== CTCFL – Transcriptional repressor CTCFL, Homo sapiens [Q8NI51] ==

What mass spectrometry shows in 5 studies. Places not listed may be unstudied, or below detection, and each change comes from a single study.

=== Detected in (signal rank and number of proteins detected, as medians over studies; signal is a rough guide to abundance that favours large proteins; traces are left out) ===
* head and neck squamous cell carcinoma tumor	rank 3100 of 9200 (1 study)
* K562 cells	rank 4300 of 7700 (4 studies, 2900 to 5600)

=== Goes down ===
* imatinib-resistant ImR vs parental K562, both drug-free, in human K562 chronic myeloid leukemia cells and their imatinib-resistant derivative ImR: 2.3x (n=4)